## DNA topoisomerase 1 (topA) in Staphylococcus aureus

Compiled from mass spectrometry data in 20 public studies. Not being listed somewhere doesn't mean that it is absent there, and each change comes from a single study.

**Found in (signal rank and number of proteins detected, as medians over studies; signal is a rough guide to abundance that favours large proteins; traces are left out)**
cultured cells  rank 600 of 1400 (18 studies, middle half 420 to 680)

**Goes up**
S. aureus Newman cultured in TSB; crizotinib (0.5x MIC, 2 h) vs untreated: 2× (n=3)

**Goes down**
Staphylococcus aureus JE2 (MRSA) cultures grown on agar; growth on bovine serum vs growth on BHI: 1.6× (n=5)
Staphylococcus aureus JE2 (MRSA) cultures grown on agar; growth in milk vs growth on BHI: 2× (n=5)
Staphylococcus aureus NCTC 8325 bacteria adhered to 3D-printed Ti-6Al-4V ELI surfaces for 8 h; TiO2 nanotube surface vs plain 3D-printed titanium surface: 2.1× (n=3)